Mus musculus Fgd4 (FYVE, RhoGEF and PH domain-containing protein 4)

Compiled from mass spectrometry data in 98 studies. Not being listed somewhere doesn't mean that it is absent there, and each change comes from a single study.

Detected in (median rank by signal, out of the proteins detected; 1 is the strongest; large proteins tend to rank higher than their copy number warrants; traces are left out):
colon epithelial cells; no. 1400 of 7300 (2 studies, 1300 to 1500)
colon epithelium (Mus musculus with Citrobacter rodentium); no. 1500 of 6300 (1 study)
podocytes; no. 2300 of 7400 (1 study)
Hoxb8-derived macrophages; no. 2200 of 5100 (2 studies, 2000 to 2400)
visceral adipose tissue; no. 2900 of 8700 (1 study)
primary neurons; no. 3100 of 9200 (1 study)
gastric epithelial cells; no. 2200 of 4400 (1 study)
preosteoclasts; no. 2500 of 5600 (1 study)
cultured hippocampal neurons; no. 2300 of 4400 (1 study)
glomeruli; no. 3400 of 9700 (1 study)
bone marrow neutrophils; no. 2400 of 4100 (2 studies, 2300 to 2500)
retina; no. 3100 of 6500 (2 studies, 2700 to 3500)
B16-F10 cells; no. 3300 of 7400 (1 study)
lung neutrophils; no. 2500 of 4200 (1 study)
hippocampus; no. 3300 of 6800 (6 studies, 2300 to 4500)
subcutaneous adipose tissue; no. 3700 of 8700 (1 study)
cortical neurons; no. 3100 of 6000 (5 studies, 2700 to 3600)
NIH-3T3 cells; no. 3100 of 5700 (1 study)
heart left ventricle; no. 3000 of 5100 (1 study)
striatum; no. 3400 of 6500 (3 studies, 2900 to 4600)
brain; no. 3700 of 8100 (6 studies, 2300 to 5000)
RAW264.7 cells; no. 2900 of 4900 (1 study)
cerebral cortex; no. 3600 of 7500 (2 studies, 2900 to 4300)
prefrontal cortex; no. 3100 of 5600 (2 studies, 2100 to 4100)
brown adipose tissue; no. 3800 of 7900 (1 study)
midbrain; no. 3000 of 5100 (1 study)
cancer-associated fibroblasts; no. 3200 of 5500 (1 study)
blood myeloid cells; no. 3400 of 6000 (1 study)
cortex; no. 3600 of 6700 (1 study)
cortical neurons (Mus musculus with West Nile virus); no. 3100 of 4800 (1 study)
bone marrow-derived macrophages; no. 3500 of 6300 (5 studies, 2900 to 4300)
distal colon; no. 3500 of 6000 (1 study)
anterior presomitic mesoderm; no. 4000 of 7800 (1 study)
liver; no. 3800 of 7100 (10 studies, middle half 3600 to 4300)
intestinal epithelial cells; no. 3900 of 7300 (1 study)
stomach; no. 3800 of 7100 (1 study)
hippocampal neurons; no. 3900 of 7300 (2 studies, 3500 to 4400)
somites; no. 4100 of 7800 (1 study)
pancreatic cancer cells; no. 3900 of 7100 (1 study)
microglia; no. 4100 of 7800 (2 studies, 4100 to 4200)
small intestine; no. 3800 of 6000 (2 studies, 3300 to 4200)
posterior presomitic mesoderm; no. 4300 of 7800 (1 study)
kidney glomerulus; no. 4700 of 8800 (1 study)
hypothalamus; no. 4100 of 6300 (1 study)
proximal colon; no. 4000 of 5900 (1 study)
kidney; no. 4300 of 6800 (5 studies, 2500 to 4500)
intestine; no. 4600 of 7600 (3 studies, 2800 to 4600)
large intestine; no. 4600 of 7300 (1 study)
gonadal white adipocytes; no. 4700 of 7600 (1 study)
MIN6 cells; no. 5100 of 8300 (1 study)
IMG microglial cells; no. 4900 of 7700 (2 studies, 4200 to 5700)
colon; no. 5300 of 8800 (3 studies, 4300 to 6400)
bone marrow inflammatory monocytes; no. 4700 of 6700 (1 study)
thalamus; no. 5400 of 8800 (1 study)
lung; no. 5500 of 9100 (3 studies, 4400 to 6000)
spinal cord macrophages; no. 5400 of 8400 (1 study)

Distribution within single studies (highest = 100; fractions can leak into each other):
hippocampus 100, olfactory bulb 79, septum 78, cerebellum 64, down to tectum 49

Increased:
EpCAM+ colonic epithelial cells sorted from distal colon of C57BL/6 mice | C. rodentium-attached vs non-attached cells, wild-type infection at 6 dpi | 1.3× (n=3)
medium conditioned for 24 h by gonadal white adipose tissue adipocytes from high-fat-diet-fed mice | medium from Atg7 knockout adipocytes vs medium from wild type adipocytes, both on high-fat diet | 1.5× (n=4)
ileum of mice | treated vs untreated | 1.8× (n=8)
mini-gut organoids grown from mouse Lgr5+ intestinal stem cells in Matrigel | differentiated enterocyte-like state (Wnt inhibition with IWP-2) vs crypt-like state (Wnt stimulation with CHIR99021) | 1.7× (n=3)
mini-gut organoids grown in Matrigel from mouse Lgr5+ intestinal stem cells | differentiated (Wnt inhibition, IWP-2) vs crypt-like (Wnt stimulation, CHIR99021) | 1.7× (n=3)
kidney of 21-month-old male C57BL/6J mice | young plasma sEV injection vs PBS injection | 2.1× (n=4)
cytoplasmic fraction of livers from 3-month-old C57BL/6 mice | p62 T352A knock-in vs p62 wild type, both with hepatocyte Atg7 knockout | 3.2×

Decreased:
EpCAM+ colonic epithelial cells sorted from distal colon of C57BL/6 mice | wild-type C. rodentium-attached cells (6 dpi) vs uninfected | 1.4× (n=3)
EpCAM+ colonic epithelial cells sorted from distal colon of C57BL/6 mice | CRM12 C. rodentium-attached cells (6 dpi) vs uninfected | 1.5× (n=3)
livers of adult female mice after 24 h fasting | hepatocyte Tsc1 knockout with RagA GTP vs wild type | 2× (n=4)
liver of female Lal-/- (lysosomal acid lipase-deficient) mice | lanifibranor (30 mg/kg, 21 days) vs vehicle | 1.8× (n=4)
mouse macrophages in culture | Neisseria OMVs (50 µg/mL, 24 h) vs PBS | 1.7× (n=3)
right ventricle of mice | Pkp2 conditional knockout vs control | 1.4× (n=5)
back skin of adult mice | imiquimod with vehicle gel vs vehicle gel only | 3.4× (n=6)

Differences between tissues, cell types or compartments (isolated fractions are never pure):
Mus musculus nuclear extract | lung vs liver, ZT7 | 2× lower (n=3)

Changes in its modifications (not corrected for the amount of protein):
S61 phosphorylation (Q91ZT5): hippocampus of adult male C57BL/6N mice | pilocarpine-induced status epilepticus vs mock treatment, both 4 h after, diazepam given to both | 1.5× lower (n=4)
S702 phosphorylation (Q91ZT5): hippocampus of adult male C57BL/6N mice | pilocarpine-induced status epilepticus vs mock treatment, both 4 h after, diazepam given to both | 2.6× higher (n=4)
S702 phosphorylation (Q91ZT5): hippocampus of adult male C57BL/6N mice | pilocarpine-induced status epilepticus vs mock treatment, both 24 h after, diazepam given to both | 2.7× higher (n=4)
S702 phosphorylation (Q91ZT5): hippocampus of adult male C57BL/6N mice | pilocarpine-induced status epilepticus vs mock treatment, 4 h, both given diazepam | 2× higher (n=4)
S702 phosphorylation (Q91ZT5): hippocampus of adult male C57BL/6N mice | pilocarpine-induced status epilepticus vs mock treatment, 24 h, both given diazepam | 2.9× higher (n=4)
S71 phosphorylation (Q91ZT5): hippocampus of 4-week-old mice | TrkC D240A;D242A knock-in vs wild type | 1.4× higher (n=4)